Os04g0630800 (Os04g0630800 protein), Oryza sativa

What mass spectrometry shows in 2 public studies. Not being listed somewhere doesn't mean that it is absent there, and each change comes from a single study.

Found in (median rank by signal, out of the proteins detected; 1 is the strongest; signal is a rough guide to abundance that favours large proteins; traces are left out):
- seedling  rank 2200 of 4200 (1 study)
- seed  rank 2700 of 6000 (1 study)

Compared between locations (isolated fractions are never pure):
- seed vs leaf — Oryza sativa — 1.8-fold lower (n=3)